# Metabolites identified in Escherichia coli cell extracts by LC-MS/MS

Wild-type Escherichia coli cells were extracted with aqueous methanol (20% or 80%) and the extracts analysed by liquid chromatography with tandem mass spectrometry. Compounds were named by matching their fragmentation spectra to reference libraries, so only well-characterised molecules with good spectra appear. The extracts were prepared as part of a native metabolomics study that looked for small molecules binding the E. coli protein CutA.

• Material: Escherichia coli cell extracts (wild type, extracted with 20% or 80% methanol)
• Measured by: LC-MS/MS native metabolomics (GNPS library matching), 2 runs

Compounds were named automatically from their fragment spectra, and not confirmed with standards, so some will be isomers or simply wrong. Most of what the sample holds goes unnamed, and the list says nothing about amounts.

• N8-Acetylspermidine: found in 2 of 2 runs
• Pantothenic acid: found in 2 of 2 runs
• 5'-Deoxy-5'-(methylsulfinyl)adenosine: found in 1 of 2 runs
• Arginine: found in 1 of 2 runs
• Glutamic acid: found in 1 of 2 runs
• Histidine: found in 1 of 2 runs
• Lumichrome: found in 1 of 2 runs
• N6-Succinyl-AMP: found in 1 of 2 runs
• Pyridoxal 5'-phosphate: found in 1 of 2 runs
• Riboflavin: found in 1 of 2 runs

Much of the list is vitamins and cofactors: riboflavin, its breakdown product lumichrome, pyridoxal 5'-phosphate and pantothenic acid, the precursor of coenzyme A. Alongside these are the amino acids arginine, glutamate and histidine, the purine intermediate N6-succinyl-AMP (adenylosuccinate), and an acetylated spermidine. The N1- and N8-acetyl isomers of spermidine are hard to tell apart by their spectra, and E. coli is best known for making the N1 form.